**PA14_68530, Putative 3-hydroxyacyl-CoA dehydrogenase, NAD binding domain, Pseudomonas aeruginosa**

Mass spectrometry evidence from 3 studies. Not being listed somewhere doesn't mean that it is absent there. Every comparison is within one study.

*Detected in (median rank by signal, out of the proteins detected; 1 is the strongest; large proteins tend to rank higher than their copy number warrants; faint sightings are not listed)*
cultured cells: no. 1600 of 2800 (3 studies, 1400 to 2100)

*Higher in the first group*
transition to carbon starvation (immediately after switch) vs 48 h nitrogen starvation, in Pseudomonas aeruginosa UCBPP-PA14 cells in MOPS minimal medium: 4× (n=4)
24 h carbon starvation (after nitrogen starvation) vs 48 h nitrogen starvation, in Pseudomonas aeruginosa UCBPP-PA14 cells in MOPS minimal medium: 2.7× (n=4)
nutrient-replete growth vs 48 h nitrogen starvation, in Pseudomonas aeruginosa UCBPP-PA14 cells in MOPS minimal medium: 1.6× (n=4)